== prpD 2-methylcitrate dehydratase, Pseudomonas putida ==

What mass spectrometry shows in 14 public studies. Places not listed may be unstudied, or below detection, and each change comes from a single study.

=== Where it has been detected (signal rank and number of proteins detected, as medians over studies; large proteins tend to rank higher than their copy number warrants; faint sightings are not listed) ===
• cultured cells: no. 1200 of 2000 (13 studies, middle half 820 to 1300)

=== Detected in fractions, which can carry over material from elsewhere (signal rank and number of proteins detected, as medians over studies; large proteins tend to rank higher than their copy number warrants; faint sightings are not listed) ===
• cultured cells, membranes: no. 600 of 2400 (1 study)

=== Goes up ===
• acetate vs glucose as carbon source — Pseudomonas putida KT2440 wild-type strain cultures — 2.7x (n=3)
• 48 h vs 8 h in deepwell plates — Pseudomonas putida KT2440 engineered strain 2595 — 1.6x (n=3)
• 24 h vs 8 h in tubes — Pseudomonas putida KT2440 engineered strain 2595 — 3.3x (n=3)
• 48 h vs 8 h in tubes — Pseudomonas putida KT2440 engineered strain 2595 — 4.1x (n=3)
• CRISPRi PP_0812+PP_0813+PP_0814 vs control strain — Pseudomonas putida KT2440 CRISPRi strains engineered for isoprenol production — 3.1x (n=3)
• CRISPRi PP_0813+PP_0814+PP_0815 vs control strain — Pseudomonas putida KT2440 CRISPRi strains engineered for isoprenol production — 2.6x (n=3)

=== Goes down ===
• L-malate added to D-alanine vs D-alanine alone — engineered Pseudomonas putida KT2440 strain grown in M9 minimal medium — 1.7x (n=3)
• isoprenol vs no isoprenol — Pseudomonas putida KT2440 strain HGL0500 cultured in M9 glucose medium — 3.5x (n=3)
• acetate-evolved clone vs parental strain, both grown in 100 mM acetate — genome-reduced Pseudomonas putida KT2440 SEM1.4 cells grown on acetate minimal medium — 7x (n=4)